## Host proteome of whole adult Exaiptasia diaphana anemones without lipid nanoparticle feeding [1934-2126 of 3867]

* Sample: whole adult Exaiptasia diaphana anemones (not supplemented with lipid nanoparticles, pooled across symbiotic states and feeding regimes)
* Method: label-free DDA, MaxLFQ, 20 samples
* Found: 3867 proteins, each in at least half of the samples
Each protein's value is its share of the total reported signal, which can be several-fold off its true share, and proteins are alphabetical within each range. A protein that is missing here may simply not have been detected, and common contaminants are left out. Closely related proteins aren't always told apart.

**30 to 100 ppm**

| id | description |
| --- | --- |
| KXJ04888.1 | Sterol 26-hydroxylase, mitochondrial, partial |
| KXJ05145.1 | CD151 antigen, partial |
| KXJ05202.1 | Matrilin-3, partial |
| KXJ05379.1 | Dehydrogenase/reductase SDR family member 4, partial |
| KXJ05778.1 | C-Jun-amino-terminal kinase-interacting protein 4, partial |
| KXJ06107.1 | Signal recognition particle subunit SRP68 |
| KXJ06622.1 | hypothetical protein AC249_AIPGENE22416 |
| KXJ06862.1 | Clathrin interactor 1 |
| KXJ07178.1 | WAS/WASL-interacting protein family member 1 |
| KXJ07922.1 | Receptor-type tyrosine-protein phosphatase delta, partial |
| KXJ07977.1 | hypothetical protein AC249_AIPGENE592 |
| KXJ08127.1 | ATP-dependent DNA helicase RecQ |
| KXJ08239.1 | Formimidoyltransferase-cyclodeaminase |
| KXJ08484.1 | STE20/SPS1-related proline-alanine-rich protein kinase |
| KXJ08585.1 | putative 4-hydroxy-4-methyl-2-oxoglutarate aldolase |
| KXJ08615.1 | EF-hand domain-containing protein 1 |
| KXJ08864.1 | Lissencephaly-1-like, partial |
| KXJ09149.1 | Prostamide/prostaglandin F synthase |
| KXJ09336.1 | Glutamyl aminopeptidase |
| KXJ09687.1 | Epidermal growth factor receptor kinase substrate 8 |
| KXJ09722.1 | DnaJ-like subfamily C member 13 |
| KXJ09761.1 | hypothetical protein AC249_AIPGENE3296 |
| KXJ09924.1 | UPF0462 protein C4orf33-like |
| KXJ10430.1 | Estradiol 17-beta-dehydrogenase 8 |
| KXJ10465.1 | Tumor susceptibility gene 101 protein |
| KXJ10629.1 | Ubiquitin carboxyl-terminal hydrolase 13 |
| KXJ10839.1 | Isoaspartyl peptidase/L-asparaginase |
| KXJ10846.1 | 1-phosphatidylinositol 4,5-bisphosphate phosphodiesterase gamma-1 |
| KXJ10932.1 | Chymotrypsinogen B |
| KXJ10945.1 | Transmembrane protease serine 9 |
| KXJ10980.1 | Caltractin |
| KXJ11082.1 | Carboxypeptidase inhibitor SmCI |
| KXJ11125.1 | Mannose-6-phosphate isomerase |
| KXJ11141.1 | Cytoplasmic dynein 1 intermediate chain 2 |
| KXJ11298.1 | Secretagogin |
| KXJ11317.1 | b(0,+)-type amino acid transporter 1 |
| KXJ11391.1 | hypothetical protein AC249_AIPGENE8050 |
| KXJ11455.1 | Nuclear pore membrane glycoprotein 210 |
| KXJ11925.1 | Ubiquitin-conjugating enzyme E2 R2 |
| KXJ12223.1 | Monoglyceride lipase |
| KXJ12436.1 | Epididymal secretory glutathione peroxidase |
| KXJ12480.1 | ADP-ribosylation factor-like protein 1 |
| KXJ12611.1 | Sortilin-related receptor |
| KXJ12834.1 | Obelin |
| KXJ13108.1 | Oncoprotein-induced transcript 3 protein |
| KXJ13157.1 | POU domain protein CF1A |
| KXJ13190.1 | Acidic mammalian chitinase |
| KXJ13263.1 | Gamma-aminobutyric acid receptor subunit beta-3 |
| KXJ13311.1 | Nidogen-1 |
| KXJ13429.1 | Toxin CaTX-A |
| KXJ13456.1 | Protein PRY2 |
| KXJ13881.1 | Unconventional myosin-Ic |
| KXJ13889.1 | P2X purinoceptor 4 |
| KXJ13947.1 | Mesoderm-specific transcript-like protein |
| KXJ14060.1 | Myosin-2 essential light chain |
| KXJ14600.1 | NEDD8-conjugating enzyme Ubc12 |
| KXJ14789.1 | Malectin |
| KXJ14807.1 | Neuropeptide FF receptor 1 |
| KXJ14983.1 | Frizzled-1 |
| KXJ14986.1 | Armadillo repeat-containing protein 4 |
| KXJ15125.1 | Meiosis-specific nuclear structural protein 1 |
| KXJ15247.1 | 26S protease regulatory subunit 8 |
| KXJ15307.1 | Disco-interacting protein 2 |
| KXJ15342.1 | Gamma-glutamyltranspeptidase 3 |
| KXJ15884.1 | Protein kinase C delta type |
| KXJ16104.1 | Tubulin-specific chaperone A |
| KXJ16111.1 | Outer dense fiber protein 3 |
| KXJ16497.1 | Prolyl 4-hydroxylase subunit alpha-1 |
| KXJ16744.1 | Serrate RNA effector molecule-like |
| KXJ16845.1 | Collagen alpha-3(VI) chain |
| KXJ16910.1 | Thioredoxin domain-containing protein 9 |
| KXJ16946.1 | hypothetical protein AC249_AIPGENE8401 |
| KXJ16987.1 | NGFI-A-binding protein 2 |
| KXJ17086.1 | C-Myc-binding protein |
| KXJ17199.1 | DBH-like monooxygenase protein 2-like |
| KXJ17404.1 | Sorting nexin-4 |
| KXJ17495.1 | Golgi resident protein GCP60 |
| KXJ17585.1 | Phospholipase D3 |
| KXJ17694.1 | Kinesin-like protein KIF15 |
| KXJ17730.1 | Kelch-like protein 3 |
| KXJ17789.1 | Tubulin beta-1 chain |
| KXJ17822.1 | Mitochondrial inner membrane protein OXA1L |
| KXJ17872.1 | Partitioning defective 6-like beta |
| KXJ18155.1 | Bleomycin hydrolase |
| KXJ18180.1 | Flavin reductase (NADPH) |
| KXJ18222.1 | Equistatin |
| KXJ18450.1 | Anamorsin-like |
| KXJ18541.1 | Endoglycoceramidase |
| KXJ18548.1 | Small nuclear ribonucleoprotein-associated protein B' |
| KXJ18626.1 | hypothetical protein AC249_AIPGENE3812 |
| KXJ18699.1 | AP-3 complex subunit mu-1 |
| KXJ18756.1 | E3 ubiquitin-protein ligase HECTD1 |
| KXJ18767.1 | NADP-dependent malic enzyme |
| KXJ18772.1 | Dystrophin |
| KXJ18824.1 | Calcium uniporter protein, mitochondrial |
| KXJ18991.1 | Betaine--homocysteine S-methyltransferase 1 |
| KXJ19107.1 | Matrix metalloproteinase-24 |
| KXJ19115.1 | Synaptotagmin-16 |
| KXJ19143.1 | 4-coumarate--CoA ligase 1 |
| KXJ19207.1 | Aminopeptidase N |
| KXJ19264.1 | ELAV-like protein 1-B |
| KXJ19270.1 | ATP-dependent Clp protease proteolytic subunit, mitochondrial |
| KXJ19496.1 | Transmembrane protein 33 |
| KXJ19657.1 | DNA polymerase epsilon subunit 3 |
| KXJ19838.1 | Serine/threonine-protein phosphatase 2A 56 kDa regulatory subunit delta isoform |
| KXJ19883.1 | Protocadherin Fat 4 |
| KXJ20033.1 | Adenosylhomocysteinase 3 |
| KXJ20174.1 | Laminin subunit beta-1 |
| KXJ20219.1 | putative beta-lactamase-like 1 |
| KXJ20234.1 | 26S proteasome non-ATPase regulatory subunit 6 |
| KXJ20418.1 | Calpain-5 |
| KXJ20467.1 | Aminoacyl tRNA synthase complex-interacting multifunctional protein 2 |
| KXJ20707.1 | Extended synaptotagmin-3 |
| KXJ20834.1 | Epidermal growth factor receptor substrate 15-like 1 |
| KXJ20907.1 | Cytochrome b-245 heavy chain |
| KXJ20948.1 | RuvB-like 2 |
| KXJ21276.1 | ATPase family AAA domain-containing protein 3 |
| KXJ21422.1 | Lipoxygenase-likey domain-containing protein 1 |
| KXJ21498.1 | putative phospholipase B-like 2 |
| KXJ21568.1 | Protein SCO1-like, mitochondrial |
| KXJ21669.1 | Splicing factor 3B subunit 5 |
| KXJ21679.1 | Galactokinase |
| KXJ21701.1 | Peflin |
| KXJ21799.1 | Histone H4 |
| KXJ21988.1 | SUMO-conjugating enzyme UBC9-A |
| KXJ22045.1 | RNA-binding protein 39 |
| KXJ22053.1 | NACHT domain- and WD repeat-containing protein 1 |
| KXJ22114.1 | DNA-directed RNA polymerase II subunit RPB3 |
| KXJ22309.1 | hypothetical protein AC249_AIPGENE21148 |
| KXJ22396.1 | Phospholipid-transporting ATPase IA |
| KXJ22621.1 | hypothetical protein AC249_AIPGENE26624 |
| KXJ22838.1 | Hydroxyacylglutathione hydrolase, mitochondrial |
| KXJ23081.1 | Poly(U)-binding-splicing factor PUF60 |
| KXJ23267.1 | Solute carrier family 35 member G1 |
| KXJ23321.1 | Lysosomal alpha-mannosidase |
| KXJ23457.1 | Tetratricopeptide repeat protein 38 |
| KXJ23513.1 | Coagulation factor XI |
| KXJ23531.1 | Trypsin |
| KXJ23586.1 | hypothetical protein AC249_AIPGENE12419 |
| KXJ23697.1 | CAAX prenyl protease 1-like |
| KXJ23809.1 | Regulator of microtubule dynamics protein 1 |
| KXJ24161.1 | Iron/zinc purple acid phosphatase-like protein |
| KXJ24203.1 | M-phase phosphoprotein 8 |
| KXJ24357.1 | Intestinal-type alkaline phosphatase 1 |
| KXJ24399.1 | Potassium voltage-gated channel subfamily A member 10 |
| KXJ24676.1 | Iron-regulated protein FrpA |
| KXJ24681.1 | Retinoschisin |
| KXJ24720.1 | Calmodulin-like protein 12 |
| KXJ24823.1 | 26S proteasome non-ATPase regulatory subunit 8 |
| KXJ24885.1 | hypothetical protein AC249_AIPGENE6805 |
| KXJ24903.1 | Fibrinogen-like protein 1 |
| KXJ24971.1 | ER membrane protein complex subunit 10 |
| KXJ25048.1 | EGF-like repeat and discoidin I-like domain-containing protein 3 |
| KXJ25066.1 | EGF-like repeat and discoidin I-like domain-containing protein 3 |
| KXJ25212.1 | UDP-glucose:glycoprotein glucosyltransferase 1 |
| KXJ25487.1 | Charged multivesicular body protein 2a |
| KXJ25866.1 | Glucose 1,6-bisphosphate synthase |
| KXJ25945.1 | Xaa-Pro aminopeptidase 1 |
| KXJ25985.1 | Regulator of nonsense transcripts 1 |
| KXJ25995.1 | Protein disulfide-isomerase 1 |
| KXJ26208.1 | AP-1 complex subunit sigma-2 |
| KXJ26333.1 | Anoctamin-7 |
| KXJ26368.1 | Ras-related protein Rab-21 |
| KXJ26472.1 | Carboxypeptidase D |
| KXJ26493.1 | (S)-coclaurine N-methyltransferase |
| KXJ26503.1 | Histidine--tRNA ligase, cytoplasmic |
| KXJ26643.1 | Acyl carrier protein, mitochondrial |
| KXJ27046.1 | Calumenin-B |
| KXJ27090.1 | Centrin-3 |
| KXJ27279.1 | Uncharacterized protein TM-0508 |
| KXJ27288.1 | hypothetical protein AC249_AIPGENE19035 |
| KXJ27441.1 | hypothetical protein AC249_AIPGENE2602 |
| KXJ27630.1 | Isoamyl acetate-hydrolyzing esterase 1-like |
| KXJ27746.1 | Enoyl-CoA hydratase domain-containing protein 3, mitochondrial |
| KXJ27833.1 | Transducin beta-like protein 2 |
| KXJ27885.1 | hypothetical protein AC249_AIPGENE2940 |
| KXJ27987.1 | hypothetical protein AC249_AIPGENE21739 |
| KXJ28281.1 | hypothetical protein AC249_AIPGENE5777 |
| KXJ28286.1 | Amidase |
| KXJ28318.1 | Prolyl endopeptidase FAP |
| KXJ28540.1 | Eukaryotic translation initiation factor 3 subunit L |
| KXJ28596.1 | Tropomyosin |
| KXJ28615.1 | Luc7-like protein 3 |
| KXJ28747.1 | putative alpha-ketoglutarate-dependent hypophosphite dioxygenase |
| KXJ28818.1 | Lysine-specific demethylase 8 |
| KXJ28859.1 | Nuclear receptor subfamily 2 group F member 1-A |
| KXJ29537.1 | Syntaxin-binding protein 1 |
| KXJ29559.1 | Transmembrane and coiled-coil domains protein 1 |
| KXJ29675.1 | Calsequestrin-1 |
| KXJ29687.1 | Retinol dehydrogenase 11 |
| KXJ29887.1 | Toxin AvTX-60A |
| KXJ30122.1 | UPF0577 protein KIAA1324-like |
| KXJ30165.1 | Chymotrypsin-C |